cDNA, FLJ92775, highly similar to Homo sapiens melanoma cell adhesion molecule (MCAM), mRNA (B2R642), Homo sapiens

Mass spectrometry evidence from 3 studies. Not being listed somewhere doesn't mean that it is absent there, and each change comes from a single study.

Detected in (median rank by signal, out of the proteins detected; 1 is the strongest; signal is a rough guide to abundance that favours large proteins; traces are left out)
* craniopharyngioma [rank 1100 of 5300 (1 study)]
* heart [rank 1500 of 2800 (1 study)]
* coronary artery smooth muscle cells [rank 2100 of 3800 (1 study)]